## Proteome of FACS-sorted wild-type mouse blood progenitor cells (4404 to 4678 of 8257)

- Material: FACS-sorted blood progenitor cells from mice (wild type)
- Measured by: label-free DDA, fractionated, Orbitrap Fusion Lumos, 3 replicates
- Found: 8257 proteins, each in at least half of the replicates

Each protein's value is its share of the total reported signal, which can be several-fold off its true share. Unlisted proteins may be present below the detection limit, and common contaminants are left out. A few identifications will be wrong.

Gene name	Accession	Protein	Share (ppm)
Appbp2	Q9DAX9	Amyloid protein-binding protein 2	15
Ccdc88a	Q5SNZ0	Girdin	15
Tor1b	Q9ER41	Torsin-1B	15
Cdkn2aipnl	Q9D211	CDKN2AIP N-terminal-like protein	15
Myo15b	I7HPW8	Myosin XVB	15
Dus1l	Q8C2P3	tRNA-dihydrouridine(16/17) synthase [NAD(P)(+)]-like	15
Timm29	Q8BGX2	Mitochondrial import inner membrane translocase subunit Tim29	15
Synj2bp	Q9D6K5	Synaptojanin-2-binding protein	15
Trappc4	Q9ES56	Trafficking protein particle complex subunit 4	15
Cnot4	Q8BT14	CCR4-NOT transcription complex subunit 4	15
Chd2	E9PZM4	Chromodomain-helicase-DNA-binding protein 2	15
Sp2	Q9D2H6	Transcription factor Sp2	15
Strada	Q3UUJ4	STE20-related kinase adapter protein alpha	15
Cdk17	Q8K0D0	Cyclin-dependent kinase 17	15
Alg5	Q9DB25	Dolichyl-phosphate beta-glucosyltransferase	15
Calcrl	Q9R1W5	Calcitonin gene-related peptide type 1 receptor	15
Chd9	Q8BYH8	Chromodomain-helicase-DNA-binding protein 9	15
Rmdn3	Q3UJU9	Regulator of microtubule dynamics protein 3	15
Hint2	Q9D0S9	Adenosine 5'-monophosphoramidase HINT2	15
Mcee	Q9D1I5	Methylmalonyl-CoA epimerase, mitochondrial	15
Znf385a	Q8VD12	Zinc finger protein 385A	15
Bend3	Q6PAL0	BEN domain-containing protein 3	15
Specc1l	Q2KN98	Cytospin-A	15
Ung	P97931	Uracil-DNA glycosylase	15
Pdpk1	Q9Z2A0	3-phosphoinositide-dependent protein kinase 1	15
Luzp1	Q8R4U7	Leucine zipper protein 1	15
Fdft1	P53798	Squalene synthase	15
Suds3	Q8BR65	Sin3 histone deacetylase corepressor complex component SDS3	15
Nsmaf	O35242	Protein FAN	15
Tmf1	B9EKI3	TATA element modulatory factor	15
Prkci	Q3UMD5	Protein kinase C	15
Fmc1	Q9CR13	Protein FMC1 homolog	15
Jade3	Q6IE82	Protein Jade-3	15
Trub1	Q8C0D0	Pseudouridylate synthase TRUB1	15
Insr	P15208	Insulin receptor	15
Ppcs	Q8VDG5	Phosphopantothenate--cysteine ligase	15
Gfer	P56213	FAD-linked sulfhydryl oxidase ALR	15
Arih2	Q9Z1K6	E3 ubiquitin-protein ligase ARIH2	15
Apobr	Q8VBT6	Apolipoprotein B receptor	15
Mrps21	P58059	Small ribosomal subunit protein bS21m	15
Pdp2	Q504M2	[Pyruvate dehydrogenase [acetyl-transferring]]-phosphatase 2, mitochondrial	15
Cdk19	Q8BWD8	Cyclin-dependent kinase 19	15
Cenpf	E9Q3P4	Centromere protein F	15
Pfkfb2	P70265	6-phosphofructo-2-kinase/fructose-2,6-bisphosphatase 2	15
Parp3	Q3ULW8	Protein mono-ADP-ribosyltransferase PARP3	15
Tbc1d10b	Q8BHL3	TBC1 domain family member 10B	15
Med6	Q921D4	Mediator of RNA polymerase II transcription subunit 6	15
Ggct	Q9D7X8	Gamma-glutamylcyclotransferase	15
Tubb1	A2AQ07	Tubulin beta-1 chain	15
Elovl5	Q8BHI7	Very long chain fatty acid elongase 5	15
Ube2e1	P52482	Ubiquitin-conjugating enzyme E2 E1	15
Pias1	O88907	E3 SUMO-protein ligase PIAS1	15
Emc4	Q9CZX9	ER membrane protein complex subunit 4	15
Rpp38	Q80UU2	Ribonuclease P protein subunit p38	15
Tomm5	B1AXP6	Mitochondrial import receptor subunit TOM5 homolog	15
Bub1	O08901	Mitotic checkpoint serine/threonine-protein kinase BUB1	15
Jmjd6	Q9ERI5	Bifunctional arginine demethylase and lysyl-hydroxylase JMJD6	15
Kat5	Q8CHK4	Histone acetyltransferase KAT5	15
Uqcc1	Q9CWU6	Ubiquinol-cytochrome c reductase complex assembly factor 1	15
Ppp1r11	Q8K1L5	E3 ubiquitin-protein ligase PPP1R11	15
Pus3	Q9JI38	tRNA pseudouridine(38/39) synthase	15
Psmf1	Q8BHL8	Proteasome inhibitor PI31 subunit	15
Ubn1	Q4G0F8	Ubinuclein-1	15
Rfesd	Q8K2P6	Rieske domain-containing protein	15
Rrp36	A0A0R4J045	rRNA biogenesis protein RRP36	15
Cfap36	Q8C6E0	Cilia- and flagella-associated protein 36	15
Gnai1	B2RSH2	Guanine nucleotide-binding protein G(i) subunit alpha-1	14
Wdr44	Q6NVE8	WD repeat-containing protein 44	14
Rrp8	Q9DB85	Ribosomal RNA-processing protein 8	14
Tsen2	Q6P7W5	tRNA-splicing endonuclease subunit Sen2	14
Zfp512b	B7ZCR6	Zinc finger protein 512B	14
Arhgap26	Q6ZQ82	Rho GTPase-activating protein 26	14
Acot8	P58137	Acyl-coenzyme A thioesterase 8	14
Elp6	Q8BK75	Elongator complex protein 6	14
Bcs1l	Q9CZP5	Mitochondrial chaperone BCS1	14
Anapc10	Q8K2H6	Anaphase-promoting complex subunit 10	14
Ly6c2	P0CW03	Lymphocyte antigen 6C2	14
Erc1	Q99MI1	ELKS/Rab6-interacting/CAST family member 1	14
Gca	Q8VC88	Grancalcin	14
Mbnl3	Q8R003	Muscleblind-like protein 3	14
Nedd4l	Q8CFI0	E3 ubiquitin-protein ligase NEDD4-like	14
Ddx55	Q6ZPL9	ATP-dependent RNA helicase DDX55	14
Sco1	Q5SUC9	Protein SCO1 homolog, mitochondrial	14
Cuedc2	Q9CXX9	CUE domain-containing protein 2	14
Nptn	P97300	Neuroplastin	14
Spg11	Q3UHA3	Spatacsin	14
Vmp1	Q99KU0	Vacuole membrane protein 1	14
Pdlim7	Q3TJD7	PDZ and LIM domain protein 7	14
Pag1	Q3U1F9	Phosphoprotein associated with glycosphingolipid-enriched microdomains 1	14
Lipe	P54310	Hormone-sensitive lipase	14
Scaf1	Q5U4C3	Splicing factor, arginine/serine-rich 19	14
Shkbp1	Q6P7W2	SH3KBP1-binding protein 1	14
Maged2	Q99PB4	Melanoma-associated antigen D1	14
Lrrc8c	Q8R502	Volume-regulated anion channel subunit LRRC8C	14
Ifrd2	Q9D8U0	Interferon-related developmental regulator 2	14
Klc4	Q9DBS5	Kinesin light chain 4	14
Cnot6l	Q8VEG6	CCR4-NOT transcription complex subunit 6-like	14
Ccdc43	Q9CR29	Coiled-coil domain-containing protein 43	14
Nktr	P30415	NK-tumor recognition protein	14
Tsr2	H7BWY8	Pre-rRNA-processing protein TSR2 homolog	14
Echdc1	Q9D9V3	Ethylmalonyl-CoA decarboxylase	14
Cybb	Q61093	NADPH oxidase 2	14
Atf7	Q8R0S1	Cyclic AMP-dependent transcription factor ATF-7	14
Dok1	P97465	Docking protein 1	14
Tcf20	Q9EPQ8	Transcription factor 20	14
Ints6l	Q8BND4	Integrator complex subunit 6-like	14
Sirt5	Q8K2C6	NAD-dependent protein deacylase sirtuin-5, mitochondrial	14
Dync2h1	Q45VK7	Cytoplasmic dynein 2 heavy chain 1	14
Bloc1s5	Q8R015	Biogenesis of lysosome-related organelles complex 1 subunit 5	14
Znf516	Q7TSH3	Zinc finger protein 516	14
Baiap2	Q8BKX1	BAR/IMD domain-containing adapter protein 2	14
Ice1	E9Q286	Little elongation complex subunit 1	14
Ralb	Q9JIW9	Ras-related protein Ral-B	14
Brip1	Q5SXJ3	Fanconi anemia group J protein homolog	14
Rbis	Q0VG62	Ribosomal biogenesis factor	14
Pts	Q9R1Z7	6-pyruvoyl tetrahydrobiopterin synthase	14
Angel2	Q8K1C0	Protein angel homolog 2	14
Lpcat3	Q91V01	Lysophospholipid acyltransferase 5	14
Lcor	F6RGI3	Ligand dependent nuclear receptor corepressor	14
Fgd2	Q8BY35	FYVE, RhoGEF and PH domain-containing protein 2	14
Scyl3	Q9DBQ7	Protein-associating with the carboxyl-terminal domain of ezrin	14
Dnajb4	Q9D832	DnaJ homolog subfamily B member 4	14
Cox20	Q9D7J4	Cytochrome c oxidase assembly protein COX20, mitochondrial	14
Stx4	P70452	Syntaxin-4	14
Mark3	Q03141	MAP/microtubule affinity-regulating kinase 3	14
Coq5	Q9CXI0	2-methoxy-6-polyprenyl-1,4-benzoquinol methylase, mitochondrial	14
Zfp91	Q62511	E3 ubiquitin-protein ligase ZFP91	14
Wdr45	Q91VM3	WD repeat domain phosphoinositide-interacting protein 4	14
Prr14l	E9Q7C4	Proline rich 14-like	14
Fn3krp	Q8K274	Ketosamine-3-kinase	14
Vars2	Q3U2A8	Valine--tRNA ligase, mitochondrial	14
Dennd4a	E9Q8V6	DENN domain containing 4A	14
Slc38a10	Q5I012	Solute carrier family 38 member 10	14
Acox1	Q9R0H0	Peroxisomal acyl-coenzyme A oxidase 1	14
Tfb1m	Q8JZM0	Dimethyladenosine transferase 1, mitochondrial	14
Hemgn	Q9ERZ0	Hemogen	14
Rab5if	Q9CQT9	GEL complex subunit OPTI	14
Hdac7	Q8C2B3	Histone deacetylase 7	14
Clip2	Q9Z0H8	CAP-Gly domain-containing linker protein 2	14
Armcx3	Q8BHS6	Armadillo repeat-containing X-linked protein 3	14
Sirt2	Q8VDQ8	NAD-dependent protein deacetylase sirtuin-2	14
Uvrag	Q8K245	UV radiation resistance-associated protein	14
Talpid3	E9PV87	Protein TALPID3	14
Rpap2	Q8VC34	Putative RNA polymerase II subunit B1 CTD phosphatase Rpap2	14
Cdk5	P49615	Cyclin-dependent kinase 5	14
Brca2	P97929	Breast cancer type 2 susceptibility protein homolog	14
Ess2	Q3UQ85	Splicing factor ESS-2 homolog	14
Cavin2	Q63918	Caveolae-associated protein 2	14
Kcmf1	Q80UY2	E3 ubiquitin-protein ligase KCMF1	14
Nmt2	O70311	Glycylpeptide N-tetradecanoyltransferase 2	14
Taf1	Q80UV9	Transcription initiation factor TFIID subunit 1	14
Atg9a	Q68FE2	Autophagy-related protein 9A	14
Tnip1	Q9WUU8	TNFAIP3-interacting protein 1	14
Use1	Q9CQ56	Vesicle transport protein USE1	14
Haus7	Q8BKT8	HAUS augmin-like complex subunit 7	14
Sp140	Q6NSQ5	Sp140 nuclear body protein	14
Poc1a	Q8JZX3	POC1 centriolar protein homolog A	14
Ube2g2	P60605	Ubiquitin-conjugating enzyme E2 G2	14
Hdhd5	Q91WM2	Haloacid dehalogenase-like hydrolase domain-containing 5	14
Arfrp1	Q8BXL7	ADP-ribosylation factor-related protein 1	14
Sgo2a	Q7TSY8	Shugoshin 2A	14
Map2k7	Q8CE90	Dual specificity mitogen-activated protein kinase kinase 7	14
Fbxw8	Q8BIA4	F-box/WD repeat-containing protein 8	14
Coq3	Q8BMS4	Ubiquinone biosynthesis O-methyltransferase, mitochondrial	14
Nfatc2ip	O09130	NFATC2-interacting protein	14
Akr1c13	Q8VC28	Aldo-keto reductase family 1 member C13	14
Trim14	Q8BVW3	Tripartite motif-containing protein 14	14
Prkca	P20444	Protein kinase C alpha type	14
Lamtor4	Q8CF66	Ragulator complex protein LAMTOR4	14
Map3k1	P53349	Mitogen-activated protein kinase kinase kinase 1	14
Ascc1	Q9D8Z1	Activating signal cointegrator 1 complex subunit 1	14
Pten	O08586	Phosphatidylinositol 3,4,5-trisphosphate 3-phosphatase and dual-specificity protein phosphatase PTEN	14
Lrrk1	Q3UHC2	Leucine-rich repeat serine/threonine-protein kinase 1	14
Mvd	Q99JF5	Diphosphomevalonate decarboxylase	14
Kdsr	Q6GV12	3-ketodihydrosphingosine reductase	14
Dmxl1	Q6PNC0	DmX-like protein 1	13
Elmo2	Q8BHL5	Engulfment and cell motility protein 2	13
Ift22	Q9DAI2	Intraflagellar transport protein 22 homolog	13
Dpcd	Q8BPA8	Protein DPCD	13
Rere	Q80TZ9	Arginine-glutamic acid dipeptide repeats protein	13
Stn1	Q8K2X3	CST complex subunit STN1	13
Camk1	Q91YS8	Calcium/calmodulin-dependent protein kinase type 1	13
Lin54	Q571G4	Protein lin-54 homolog	13
Rusf1	Q91W34	RUS family member 1	13
Olfm4	Q3UZZ4	Olfactomedin-4	13
Ighmbp2	P40694	DNA-binding protein SMUBP-2	13
Tsen54	Q8C2A2	tRNA-splicing endonuclease subunit Sen54	13
Mrtfb	P59759	Myocardin-related transcription factor B	13
Slc38a1	Q8K2P7	Sodium-coupled neutral amino acid symporter 1	13
Itpk1	Q8BYN3	Inositol-tetrakisphosphate 1-kinase	13
Ano10	Q8BH79	Anoctamin-10	13
Clk3	O35492	Dual specificity protein kinase CLK3	13
Tet2	Q4JK59	Methylcytosine dioxygenase TET2	13
Maip1	Q8BHE8	m-AAA protease-interacting protein 1, mitochondrial	13
Mlst8	Q9DCJ1	Target of rapamycin complex subunit LST8	13
Slc25a22	Q9D6M3	Mitochondrial glutamate carrier 1	13
Serpinc1	P32261	Antithrombin-III	13
Xpnpep3	B7ZMP1	Xaa-Pro aminopeptidase 3	13
Tnrc6a	Q3UHK8	Trinucleotide repeat-containing gene 6A protein	13
Zhx1	P70121	Zinc fingers and homeoboxes protein 1	13
Racgap1	Q9WVM1	Rac GTPase-activating protein 1	13
Lmna	P48678	Prelamin-A/C	13
1110059E24Rik	Q9CQ90	Uncharacterized protein C9orf85 homolog	13
Rictor	Q6QI06	Rapamycin-insensitive companion of mTOR	13
Zfyve26	Q5DU37	Zinc finger FYVE domain-containing protein 26	13
Edrf1	Q6GQV7	Erythroid differentiation-related factor 1	13
Rer1	Q9CQU3	Protein RER1	13
Fancd2	Q80V62	Fanconi anemia group D2 protein homolog	13
Cdc20	Q9JJ66	Cell division cycle protein 20 homolog	13
Smpd2	O70572	Sphingomyelin phosphodiesterase 2	13
C2cd5	Q7TPS5	C2 domain-containing protein 5	13
Rcbtb2	Q99LJ7	RCC1 and BTB domain-containing protein 2	13
Fbxo7	Q3U7U3	F-box only protein 7	13
Ghitm	Q91VC9	Growth hormone-inducible transmembrane protein	13
Dennd1b	Q3U1T9	DENN domain-containing protein 1B	13
Trerf1	Q8BXJ2	Transcriptional-regulating factor 1	13
Rnf181	Q9CY62	E3 ubiquitin-protein ligase RNF181	13
Cwc25	Q9DBF7	Pre-mRNA-splicing factor CWC25 homolog	13
Osbpl2	Q8BX94	Oxysterol-binding protein-related protein 2	13
Nkap	Q9D0F4	NF-kappa-B-activating protein	13
Magt1	Q9CQY5	Dolichyl-diphosphooligosaccharide--protein glycosyltransferase subunit MAGT1	13
Cblb	Q3TTA7	E3 ubiquitin-protein ligase CBL-B	13
Malt1	Q2TBA3	Mucosa-associated lymphoid tissue lymphoma translocation protein 1 homolog	13
Traf6	P70196	TNF receptor-associated factor 6	13
Polr3d	Q91WD1	DNA-directed RNA polymerase III subunit RPC4	13
Cdkal1	Q91WE6	Threonylcarbamoyladenosine tRNA methylthiotransferase	13
Wdr81	Q5ND34	WD repeat-containing protein 81	13
Vps72	Q62481	Vacuolar protein sorting-associated protein 72 homolog	13
Odr4	Q4PJX1	Protein odr-4 homolog	13
Rnf220	Q9D4L6	E3 ubiquitin-protein ligase RNF220	13
Gosr2	O35166	Golgi SNAP receptor complex member 2	13
Arnt	P53762	Aryl hydrocarbon receptor nuclear translocator	13
Nudt9	Q8BVU5	ADP-ribose pyrophosphatase, mitochondrial	13
Cbll1	Q9JIY2	E3 ubiquitin-protein ligase Hakai	13
Rgs10	Q9CQE5	Regulator of G-protein signaling 10	13
Gm29394	Q9D2X8	Uncharacterized protein C8orf76 homolog	13
Glul	P15105	Glutamine synthetase	13
Grk6	O70293	G protein-coupled receptor kinase 6	13
Fanca	Q9JL70	Fanconi anemia group A protein homolog	13
Uevld	Q3U1V6	Ubiquitin-conjugating enzyme E2 variant 3	13
Tgoln1/Tgoln2	Q62313	Trans-Golgi network integral membrane protein 1	13
Appl2	Q8K3G9	DCC-interacting protein 13-beta	13
Clasrp	Q8CFC7	CLK4-associating serine/arginine rich protein	13
Bltp3a	B2KF50	Bridge-like lipid transfer protein family member 3A	13
Abhd16a	Q9Z1Q2	Phosphatidylserine lipase ABHD16A	13
Capn15	Q9JLG8	Calpain-15	13
Ncbp2	Q9CQ49	Nuclear cap-binding protein subunit 2	13
Trmu	Q9DAT5	Mitochondrial tRNA-specific 2-thiouridylase 1	13
Znf865	Q3U3I9	Zinc finger protein 865	13
P3h1	Q3V1T4	Prolyl 3-hydroxylase 1	13
Lrba	Q9ESE1	Lipopolysaccharide-responsive and beige-like anchor protein	13
Hbb-bh1	P04444	Hemoglobin subunit beta-H1	13
Vps37b	Q8R0J7	Vacuolar protein sorting-associated protein 37B	13
Q9D7E4	Q9D7E4	UPF0449 protein C19orf25 homolog	13
Mtmr1	Q9Z2C4	Phosphatidylinositol-3-phosphate phosphatase MTMR1	13
Araf	P04627	Serine/threonine-protein kinase A-Raf	13
Atp6v0a1	Q9Z1G4	V-type proton ATPase 116 kDa subunit a 1	13
H2bu2/H2bc26	Q9D2U9	H2B.U histone 2	13
Camkk2	Q8C078	Calcium/calmodulin-dependent protein kinase kinase 2	13
Guf1	Q8C3X4	Translation factor Guf1, mitochondrial	13
Rraga	Q80X95	Ras-related GTP-binding protein A	13
Rtn4ip1	Q924D0	NAD(P)H oxidoreductase RTN4IP1, mitochondrial	13
Pop4	Q9CR08	Ribonuclease P protein subunit p29	13
Trappc13	Q3TIR1	Trafficking protein particle complex subunit 13	13
Atp6ap2	Q9CYN9	Renin receptor	13
Ddhd2	Q80Y98	Triacylglycerol hydrolase DDHD2	13
Gabarapl2	P60521	Gamma-aminobutyric acid receptor-associated protein-like 2	13
Inf2	Q0GNC1	Inverted formin-2	13
Dhrs11	Q3U0B3	Dehydrogenase/reductase SDR family member 11	13
Atg16l1	Q8C0J2	Autophagy-related protein 16-1	13
Ovca2	Q9D7E3	Esterase OVCA2	13
Smad1	P70340	Mothers against decapentaplegic homolog 1	13
Slc30a1	Q60738	Proton-coupled zinc antiporter SLC30A1	13
Cept1	Q8BGS7	Choline/ethanolaminephosphotransferase 1	13
Mrpl33	Q9CQP0	Large ribosomal subunit protein bL33m	13